Chlorocebus sabaeus Cytoskeleton associated protein 5 (CKAP5)

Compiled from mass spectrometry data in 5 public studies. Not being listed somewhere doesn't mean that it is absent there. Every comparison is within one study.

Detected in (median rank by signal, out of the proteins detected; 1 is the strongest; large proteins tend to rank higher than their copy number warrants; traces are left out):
* COS-7 cells — no. 560 of 7900 (1 study)
* Vero E6 cells (Chlorocebus sabaeus with Severe acute respiratory syndrome coronavirus 2) — no. 820 of 4300 (4 studies, 500 to 930)
* Vero E6 cells — no. 1100 of 5100 (2 studies, 480 to 1700)